## Felis catus ACADS – Acyl-CoA dehydrogenase short chain [M3VYF9]

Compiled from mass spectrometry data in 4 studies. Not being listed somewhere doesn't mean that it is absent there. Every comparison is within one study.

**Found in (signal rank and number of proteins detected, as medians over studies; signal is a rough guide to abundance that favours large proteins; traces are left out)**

• heart	#180 of 530 (1 study)
• oocytes	#490 of 3200 (1 study)
• renal cortex	#520 of 2600 (1 study)
• skeletal muscle	#480 of 2100 (1 study)
• renal medulla	#590 of 2400 (1 study)